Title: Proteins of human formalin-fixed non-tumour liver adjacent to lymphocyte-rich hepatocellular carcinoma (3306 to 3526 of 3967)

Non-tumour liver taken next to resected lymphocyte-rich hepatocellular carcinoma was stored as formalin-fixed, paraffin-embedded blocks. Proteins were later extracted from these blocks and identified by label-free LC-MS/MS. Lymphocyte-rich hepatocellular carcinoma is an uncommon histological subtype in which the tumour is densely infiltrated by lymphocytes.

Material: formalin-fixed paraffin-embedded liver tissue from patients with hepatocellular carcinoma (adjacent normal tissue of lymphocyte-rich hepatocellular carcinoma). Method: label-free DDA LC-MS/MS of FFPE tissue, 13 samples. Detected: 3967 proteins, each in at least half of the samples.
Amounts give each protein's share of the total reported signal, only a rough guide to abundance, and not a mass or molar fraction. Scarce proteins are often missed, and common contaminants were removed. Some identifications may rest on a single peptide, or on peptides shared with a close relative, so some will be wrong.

SERPINF2 (Alpha-2-antiplasmin) [P08697]: 2.3 ppm; P2RX4 (P2X purinoceptor 4) [Q99571]: 2.3 ppm, detected in 11 of 13; HSDL1 (Inactive hydroxysteroid dehydrogenase-like protein 1) [Q3SXM5]: 2.3 ppm, detected in 12 of 13; RAPH1 (Ras-associated and pleckstrin homology domains-containing protein 1) [Q70E73]: 2.3 ppm, detected in 11 of 13; YIPF4 (Protein YIPF4) [Q9BSR8]: 2.3 ppm, detected in 12 of 13; NUP107 (Nuclear pore complex protein Nup107) [P57740]: 2.3 ppm, detected in 10 of 13; HSPB6 (Heat shock protein beta-6) [O14558]: 2.2 ppm, detected in 12 of 13; PALMD (Palmdelphin) [Q9NP74]: 2.2 ppm, detected in 12 of 13; CPD (Carboxypeptidase D) [O75976]: 2.2 ppm, detected in 12 of 13; MRPL14 (Large ribosomal subunit protein uL14m) [Q6P1L8]: 2.2 ppm, detected in 8 of 13; LARP4 (La-related protein 4) [Q71RC2]: 2.2 ppm; IGKV1D-33 (Immunoglobulin kappa variable 1D-33) [P01593]: 2.2 ppm; CTNNBL1 (Beta-catenin-like protein 1) [Q8WYA6]: 2.2 ppm; TRIM14 (Tripartite motif-containing protein 14) [Q14142]: 2.2 ppm, detected in 9 of 13; TRMT112 (Multifunctional methyltransferase subunit TRM112-like protein) [Q9UI30]: 2.2 ppm; ORMDL3 (ORM1-like protein 3) [Q8N138]: 2.2 ppm; RETREG2 (Reticulophagy regulator 2) [Q8NC44]: 2.2 ppm; ITGA7 (Integrin alpha-7) [Q13683]: 2.2 ppm; MYD88 (Myeloid differentiation primary response protein MyD88) [Q99836]: 2.2 ppm; SYMPK (Symplekin) [Q92797]: 2.2 ppm; FBLN2 (Fibulin-2) [P98095]: 2.2 ppm; IFT25 (Intraflagellar transport protein 25 homolog) [Q9Y547]: 2.2 ppm.
ADAMTSL4 (ADAMTS-like protein 4) [Q6UY14]: 2.2 ppm, detected in 12 of 13; VARS2 (Valine--tRNA ligase, mitochondrial) [Q5ST30]: 2.2 ppm, detected in 12 of 13; DMBT1 (Scavenger receptor cysteine-rich domain-containing protein DMBT1) [Q9UGM3]: 2.2 ppm, detected in 9 of 13; UCKL1 (Uridine-cytidine kinase-like 1) [Q9NWZ5]: 2.2 ppm, detected in 12 of 13; PEX6 (Peroxisomal ATPase PEX6) [Q13608]: 2.2 ppm; PLCD1 (1-phosphatidylinositol 4,5-bisphosphate phosphodiesterase delta-1) [P51178]: 2.2 ppm; STAT5B (Signal transducer and activator of transcription 5B) [P51692]: 2.2 ppm; NOL6 (Nucleolar protein 6) [Q9H6R4]: 2.2 ppm, detected in 12 of 13; GPC1 (Glypican-1) [P35052]: 2.1 ppm, detected in 11 of 13; TGFB1I1 (Transforming growth factor beta-1-induced transcript 1 protein) [O43294]: 2.1 ppm, detected in 11 of 13; CD68 (Macrosialin) [P34810]: 2.1 ppm, detected in 12 of 13; PPP1R11 (E3 ubiquitin-protein ligase PPP1R11) [O60927]: 2.1 ppm, detected in 10 of 13; BCKDHB (2-oxoisovalerate dehydrogenase subunit beta, mitochondrial) [P21953]: 2.1 ppm; PTCD3 (Small ribosomal subunit protein mS39) [Q96EY7]: 2.1 ppm; PARP9 (Protein mono-ADP-ribosyltransferase PARP9) [Q8IXQ6]: 2.1 ppm; RBM10 (RNA-binding protein 10) [P98175]: 2.1 ppm, detected in 11 of 13; HIP1R (Huntingtin-interacting protein 1-related protein) [O75146]: 2.1 ppm, detected in 11 of 13; OXR1 (Oxidation resistance protein 1) [Q8N573]: 2.1 ppm; PEMT (Phosphatidylethanolamine N-methyltransferase) [Q9UBM1]: 2.1 ppm, detected in 9 of 13; ANG (Angiogenin) [P03950]: 2.1 ppm, detected in 11 of 13; COA7 (Cytochrome c oxidase assembly factor 7) [Q96BR5]: 2.1 ppm; NEMF (Ribosome quality control complex subunit NEMF) [O60524]: 2.1 ppm, detected in 11 of 13.
SMARCA4 (SWI/SNF-related matrix-associated actin-dependent regulator of chromatin subfamily A member 4) [P51532]: 2.1 ppm; STXBP2 (Syntaxin-binding protein 2) [Q15833]: 2.1 ppm; KDM2A (Lysine-specific demethylase 2A) [Q9Y2K7]: 2.1 ppm; ABCB4 (Phosphatidylcholine translocator ABCB4) [P21439]: 2.1 ppm, detected in 12 of 13; HERC4 (Probable E3 ubiquitin-protein ligase HERC4) [Q5GLZ8]: 2.1 ppm; PFDN5 (Prefoldin subunit 5) [Q99471]: 2.1 ppm, detected in 11 of 13; LRSAM1 (E3 ubiquitin-protein ligase LRSAM1) [Q6UWE0]: 2.1 ppm, detected in 10 of 13; NOSIP (Nitric oxide synthase-interacting protein) [Q9Y314]: 2.1 ppm; RPL7L1 (Ribosomal protein uL30-like) [Q6DKI1]: 2.1 ppm, detected in 11 of 13; RPL34 (Large ribosomal subunit protein eL34) [P49207]: 2.1 ppm, detected in 11 of 13; SORL1 (Sortilin-related receptor) [Q92673]: 2.1 ppm; CGNL1 (Cingulin-like protein 1) [Q0VF96]: 2.1 ppm, detected in 11 of 13; PCOLCE (Procollagen C-endopeptidase enhancer 1) [Q15113]: 2.1 ppm; CTSE (Cathepsin E) [P14091]: 2.1 ppm; USP24 (Ubiquitin carboxyl-terminal hydrolase 24) [Q9UPU5]: 2 ppm; METTL14 (N(6)-adenosine-methyltransferase non-catalytic subunit METTL14) [Q9HCE5]: 2 ppm, detected in 11 of 13; TAB1 (TGF-beta-activated kinase 1 and MAP3K7-binding protein 1) [Q15750]: 2 ppm; ARL2BP (ADP-ribosylation factor-like protein 2-binding protein) [Q9Y2Y0]: 2 ppm, detected in 11 of 13; VPS13C (Intermembrane lipid transfer protein VPS13C) [Q709C8]: 2 ppm; PAWR (PRKC apoptosis WT1 regulator protein) [Q96IZ0]: 2 ppm; BYSL (Bystin) [Q13895]: 2 ppm; STEAP4 (Metalloreductase STEAP4) [Q687X5]: 2 ppm, detected in 10 of 13.
AP3S1 (AP-3 complex subunit sigma-1) [Q92572]: 2 ppm, detected in 10 of 13; ST14 (Suppressor of tumorigenicity 14 protein) [Q9Y5Y6]: 2 ppm, detected in 11 of 13; IKBKG (NF-kappa-B essential modulator) [Q9Y6K9]: 2 ppm, detected in 12 of 13; TCERG1 (Transcription elongation regulator 1) [O14776]: 2 ppm; CTNNA2 (Catenin alpha-2) [P26232]: 2 ppm, detected in 7 of 13; SNW1 (SNW domain-containing protein 1) [Q13573]: 2 ppm; TMEM70 (Transmembrane protein 70, mitochondrial) [Q9BUB7]: 2 ppm; CBLB (E3 ubiquitin-protein ligase CBL-B) [Q13191]: 2 ppm; TMOD1 (Tropomodulin-1) [P28289]: 2 ppm; C9orf78 (Splicing factor C9orf78) [Q9NZ63]: 2 ppm, detected in 9 of 13; IK (Protein Red) [Q13123]: 2 ppm, detected in 11 of 13; PKP1 (Plakophilin-1) [Q13835]: 2 ppm, detected in 12 of 13; ABCF2 (ATP-binding cassette sub-family F member 2) [Q9UG63]: 2 ppm, detected in 11 of 13; RNF2 (E3 ubiquitin-protein ligase RING2) [Q99496]: 2 ppm, detected in 12 of 13; BTN3A3 (Butyrophilin subfamily 3 member A3) [O00478]: 2 ppm, detected in 12 of 13; PROSER2 (Proline and serine-rich protein 2) [Q86WR7]: 2 ppm, detected in 8 of 13; PDS5A (Sister chromatid cohesion protein PDS5 homolog A) [Q29RF7]: 2 ppm, detected in 12 of 13; PAAF1 (Proteasomal ATPase-associated factor 1) [Q9BRP4]: 2 ppm, detected in 7 of 13; ACBD4 (Acyl-CoA-binding domain-containing protein 4) [Q8NC06]: 2 ppm, detected in 11 of 13; STING1 (Stimulator of interferon genes protein) [Q86WV6]: 2 ppm; COX6C (Cytochrome c oxidase subunit 6C) [P09669]: 2 ppm, detected in 12 of 13; HGH1 (Protein HGH1 homolog) [Q9BTY7]: 2 ppm, detected in 12 of 13.
CSRP2 (Cysteine and glycine-rich protein 2) [Q16527]: 2 ppm, detected in 9 of 13; MEN1 (Menin) [O00255]: 2 ppm, detected in 8 of 13; DAB2 (Disabled homolog 2) [P98082]: 2 ppm, detected in 12 of 13; VPS51 (Vacuolar protein sorting-associated protein 51 homolog) [Q9UID3]: 1.9 ppm, detected in 11 of 13; ODR4 (Protein odr-4 homolog) [Q5SWX8]: 1.9 ppm, detected in 12 of 13; PPL (Periplakin) [O60437]: 1.9 ppm; LIG3 (DNA ligase 3) [P49916]: 1.9 ppm; RBBP7 (Histone-binding protein RBBP7) [Q16576]: 1.9 ppm, detected in 9 of 13; SRC (Proto-oncogene tyrosine-protein kinase Src) [P12931]: 1.9 ppm; XPNPEP3 (Xaa-Pro aminopeptidase 3) [Q9NQH7]: 1.9 ppm; GMIP (GEM-interacting protein) [Q9P107]: 1.9 ppm, detected in 10 of 13; QPCTL (Glutaminyl-peptide cyclotransferase-like protein) [Q9NXS2]: 1.9 ppm, detected in 9 of 13; PPP1R18 (Phostensin) [Q6NYC8]: 1.9 ppm, detected in 12 of 13; ARFGAP3 (ADP-ribosylation factor GTPase-activating protein 3) [Q9NP61]: 1.9 ppm, detected in 10 of 13; MRC2 (C-type mannose receptor 2) [Q9UBG0]: 1.9 ppm, detected in 12 of 13; PTPRCAP (Protein tyrosine phosphatase receptor type C-associated protein) [Q14761]: 1.9 ppm, detected in 12 of 13; GPAT4 (Glycerol-3-phosphate acyltransferase 4) [Q86UL3]: 1.9 ppm, detected in 10 of 13; TATDN1 (Deoxyribonuclease TATDN1) [Q6P1N9]: 1.9 ppm, detected in 10 of 13; AIF1 (Allograft inflammatory factor 1) [P55008]: 1.9 ppm; MYCBP (c-Myc-binding protein) [Q99417]: 1.9 ppm, detected in 12 of 13; EMC1 (ER membrane protein complex subunit 1) [Q8N766]: 1.9 ppm, detected in 11 of 13; SLFN5 (Schlafen family member 5) [Q08AF3]: 1.9 ppm.
TRMT6 (tRNA (adenine(58)-N(1))-methyltransferase non-catalytic subunit TRM6) [Q9UJA5]: 1.9 ppm; DDX24 (ATP-dependent RNA helicase DDX24) [Q9GZR7]: 1.9 ppm, detected in 7 of 13; MISP3 (Uncharacterized protein MISP3) [Q96FF7]: 1.9 ppm, detected in 10 of 13; PRMT6 (Protein arginine N-methyltransferase 6) [Q96LA8]: 1.9 ppm, detected in 10 of 13; NUDT19 (Acyl-coenzyme A diphosphatase NUDT19) [A8MXV4]: 1.9 ppm, detected in 12 of 13; TANGO2 (Transport and Golgi organization protein 2 homolog) [Q6ICL3]: 1.9 ppm; SMAP1 (Stromal membrane-associated protein 1) [Q8IYB5]: 1.9 ppm, detected in 7 of 13; MTFP1 (Mitochondrial fission process protein 1) [Q9UDX5]: 1.9 ppm, detected in 11 of 13; PIP4K2A (Phosphatidylinositol 5-phosphate 4-kinase type-2 alpha) [P48426]: 1.9 ppm; SLAIN2 (SLAIN motif-containing protein 2) [Q9P270]: 1.9 ppm; NDUFAB1 (Acyl carrier protein, mitochondrial) [O14561]: 1.8 ppm; MLST8 (Target of rapamycin complex subunit LST8) [Q9BVC4]: 1.8 ppm; CYP4F11 (Cytochrome P450 4F11) [Q9HBI6]: 1.8 ppm; PLIN4 (Perilipin-4) [Q96Q06]: 1.8 ppm, detected in 12 of 13; KALRN (Kalirin) [O60229]: 1.8 ppm, detected in 10 of 13; UXT (Protein UXT) [Q9UBK9]: 1.8 ppm; OSTC (Oligosaccharyltransferase complex subunit OSTC) [Q9NRP0]: 1.8 ppm, detected in 7 of 13; SPARC (SPARC) [P09486]: 1.8 ppm, detected in 12 of 13; MBP (Myelin basic protein) [P02686]: 1.8 ppm, detected in 11 of 13; U2AF1 (Splicing factor U2AF 35 kDa subunit) [Q01081]: 1.8 ppm; LSM12 (Protein LSM12) [Q3MHD2]: 1.8 ppm, detected in 8 of 13; PIK3R1 (Phosphatidylinositol 3-kinase regulatory subunit alpha) [P27986]: 1.8 ppm.
MRPS30 (Large ribosomal subunit protein mL65) [Q9NP92]: 1.8 ppm; GPATCH8 (G patch domain-containing protein 8) [Q9UKJ3]: 1.8 ppm, detected in 12 of 13; CRLF3 (Cytokine receptor-like factor 3) [Q8IUI8]: 1.8 ppm, detected in 12 of 13; RUSF1 (RUS family member 1) [Q96GQ5]: 1.8 ppm, detected in 11 of 13; TSR1 (Pre-rRNA-processing protein TSR1 homolog) [Q2NL82]: 1.8 ppm, detected in 11 of 13; CENPB (Major centromere autoantigen B) [P07199]: 1.8 ppm, detected in 10 of 13; SERPINA10 (Protein Z-dependent protease inhibitor) [Q9UK55]: 1.8 ppm; AKAP1 (A-kinase anchor protein 1, mitochondrial) [Q92667]: 1.8 ppm, detected in 9 of 13; PRPSAP2 (Phosphoribosyl pyrophosphate synthase-associated protein 2) [O60256]: 1.8 ppm; GSK3A (Glycogen synthase kinase-3 alpha) [P49840]: 1.8 ppm, detected in 7 of 13; PSME3IP1 (PSME3-interacting protein) [Q9GZU8]: 1.8 ppm, detected in 9 of 13; EXOC3L4 (Exocyst complex component 3-like protein 4) [Q17RC7]: 1.8 ppm; IGHV3-64D (Immunoglobulin heavy variable 3-64D) [A0A0J9YX35]: 1.8 ppm, detected in 7 of 13; CUL5 (Cullin-5) [Q93034]: 1.8 ppm; KIF1C (Kinesin-like protein KIF1C) [O43896]: 1.8 ppm, detected in 9 of 13; TOX4 (TOX high mobility group box family member 4) [O94842]: 1.8 ppm, detected in 11 of 13; SHOC2 (Leucine-rich repeat protein SHOC-2) [Q9UQ13]: 1.8 ppm; URM1 (Ubiquitin-related modifier 1) [Q9BTM9]: 1.8 ppm, detected in 12 of 13; SNAP29 (Synaptosomal-associated protein 29) [O95721]: 1.8 ppm; MYL6B (Myosin light chain 6B) [P14649]: 1.8 ppm; ZAP70 (Tyrosine-protein kinase ZAP-70) [P43403]: 1.8 ppm, detected in 10 of 13; LSM1 (U6 snRNA-associated Sm-like protein LSm1) [O15116]: 1.8 ppm.
NDUFB7 (NADH dehydrogenase [ubiquinone] 1 beta subcomplex subunit 7) [P17568]: 1.8 ppm, detected in 7 of 13; MOB2 (MOB kinase activator 2) [Q70IA6]: 1.8 ppm, detected in 8 of 13; VSNL1 (Visinin-like protein 1) [P62760]: 1.8 ppm, detected in 11 of 13; RENBP (N-acylglucosamine 2-epimerase) [P51606]: 1.7 ppm; STX8 (Syntaxin-8) [Q9UNK0]: 1.7 ppm, detected in 12 of 13; MKRN2 (E3 ubiquitin-protein ligase makorin-2) [Q9H000]: 1.7 ppm, detected in 10 of 13; LSP1 (Lymphocyte-specific protein 1) [P33241]: 1.7 ppm; DNAJB2 (DnaJ homolog subfamily B member 2) [P25686]: 1.7 ppm; ARMC1 (Armadillo repeat-containing protein 1) [Q9NVT9]: 1.7 ppm; NECAP2 (Adaptin ear-binding coat-associated protein 2) [Q9NVZ3]: 1.7 ppm; ALKBH7 (Alpha-ketoglutarate-dependent dioxygenase alkB homolog 7, mitochondrial) [Q9BT30]: 1.7 ppm, detected in 11 of 13; SEPTIN11 (Septin-11) [Q9NVA2]: 1.7 ppm; IGLV9-49 (Immunoglobulin lambda variable 9-49) [A0A0B4J1Y8]: 1.7 ppm, detected in 7 of 13; GET4 (Golgi to ER traffic protein 4 homolog) [Q7L5D6]: 1.7 ppm, detected in 12 of 13; IDNK (Probable gluconokinase) [Q5T6J7]: 1.7 ppm; SLC30A10 (Calcium/manganese antiporter SLC30A10) [Q6XR72]: 1.7 ppm, detected in 9 of 13; CFL2 (Cofilin-2) [Q9Y281]: 1.7 ppm; ZNF638 (Zinc finger protein 638) [Q14966]: 1.7 ppm, detected in 9 of 13; CYP2S1 (Cytochrome P450 2S1) [Q96SQ9]: 1.7 ppm, detected in 10 of 13; UGT2B17 (UDP-glucuronosyltransferase 2B17) [O75795]: 1.7 ppm, detected in 9 of 13; UBE2O ((E3-independent) E2 ubiquitin-conjugating enzyme) [Q9C0C9]: 1.7 ppm, detected in 9 of 13; RBM5 (RNA-binding protein 5) [P52756]: 1.7 ppm.
VPS35L (VPS35 endosomal protein-sorting factor-like) [Q7Z3J2]: 1.7 ppm, detected in 9 of 13; FKBP9 (Peptidyl-prolyl cis-trans isomerase FKBP9) [O95302]: 1.7 ppm, detected in 11 of 13; ELP1 (Elongator complex protein 1) [O95163]: 1.7 ppm; SIPA1 (Signal-induced proliferation-associated protein 1) [Q96FS4]: 1.6 ppm, detected in 12 of 13; ITPRID2 (Protein ITPRID2) [P28290]: 1.6 ppm, detected in 8 of 13; KCTD21 (BTB/POZ domain-containing protein KCTD21) [Q4G0X4]: 1.6 ppm; TFB1M (Dimethyladenosine transferase 1, mitochondrial) [Q8WVM0]: 1.6 ppm; CD82 (CD82 antigen) [P27701]: 1.6 ppm; RARRES2 (Retinoic acid receptor responder protein 2) [Q99969]: 1.6 ppm, detected in 9 of 13; NDUFB6 (NADH dehydrogenase [ubiquinone] 1 beta subcomplex subunit 6) [O95139]: 1.6 ppm; YIF1A (Protein YIF1A) [O95070]: 1.6 ppm, detected in 7 of 13; APOL2 (Apolipoprotein L2) [Q9BQE5]: 1.6 ppm, detected in 12 of 13; MPDZ (Multiple PDZ domain protein) [O75970]: 1.6 ppm; UBXN4 (UBX domain-containing protein 4) [Q92575]: 1.6 ppm; STRN3 (Striatin-3) [Q13033]: 1.6 ppm, detected in 10 of 13; FYB1 (FYN-binding protein 1) [O15117]: 1.6 ppm, detected in 7 of 13; FHOD1 (FH1/FH2 domain-containing protein 1) [Q9Y613]: 1.6 ppm; TSR2 (Pre-rRNA-processing protein TSR2 homolog) [Q969E8]: 1.6 ppm; CFD (Complement factor D) [P00746]: 1.6 ppm, detected in 9 of 13; MSI2 (RNA-binding protein Musashi homolog 2) [Q96DH6]: 1.6 ppm; GTPBP1 (GTP-binding protein 1) [O00178]: 1.6 ppm, detected in 10 of 13; NUP43 (Nucleoporin Nup43) [Q8NFH3]: 1.6 ppm, detected in 12 of 13.
SMIM20 (Small integral membrane protein 20) [Q8N5G0]: 1.6 ppm, detected in 9 of 13; MFGE8 (Lactadherin) [Q08431]: 1.6 ppm, detected in 9 of 13; TRAPPC1 (Trafficking protein particle complex subunit 1) [Q9Y5R8]: 1.6 ppm, detected in 11 of 13; UBXN6 (UBX domain-containing protein 6) [Q9BZV1]: 1.5 ppm; APLP2 (Amyloid beta precursor like protein 2) [Q06481]: 1.5 ppm, detected in 10 of 13; RETREG3 (Reticulophagy regulator 3) [Q86VR2]: 1.5 ppm; DHX16 (Pre-mRNA-splicing factor ATP-dependent RNA helicase DHX16) [O60231]: 1.5 ppm, detected in 12 of 13; LGALS7 (Galectin-7) [P47929]: 1.5 ppm; RPUSD2 (Pseudouridylate synthase RPUSD2) [Q8IZ73]: 1.5 ppm, detected in 8 of 13; ARHGAP18 (Rho GTPase-activating protein 18) [Q8N392]: 1.5 ppm, detected in 11 of 13; MGMT (Methylated-DNA--protein-cysteine methyltransferase) [P16455]: 1.5 ppm; SEC16B (Protein transport protein Sec16B) [Q96JE7]: 1.5 ppm, detected in 10 of 13; VNN1 (Pantetheinase) [O95497]: 1.5 ppm, detected in 12 of 13; WDR11 (WD repeat-containing protein 11) [Q9BZH6]: 1.5 ppm; UBTF (Nucleolar transcription factor 1) [P17480]: 1.5 ppm, detected in 10 of 13; TCF25 (Ribosome quality control complex subunit TCF25) [Q9BQ70]: 1.5 ppm, detected in 12 of 13; F5 (Coagulation factor V) [P12259]: 1.5 ppm, detected in 12 of 13; ARAP1 (Arf-GAP with Rho-GAP domain, ANK repeat and PH domain-containing protein 1) [Q96P48]: 1.5 ppm; SH3BGRL2 (SH3 domain-binding glutamic acid-rich-like protein 2) [Q9UJC5]: 1.5 ppm, detected in 9 of 13; CXorf38 (Uncharacterized protein CXorf38) [Q8TB03]: 1.5 ppm, detected in 7 of 13; SELENOS (Selenoprotein S) [Q9BQE4]: 1.5 ppm, detected in 7 of 13; UGT2A3 (UDP-glucuronosyltransferase 2A3) [Q6UWM9]: 1.5 ppm.
GSTM2 (Glutathione S-transferase Mu 2) [P28161]: 1.5 ppm.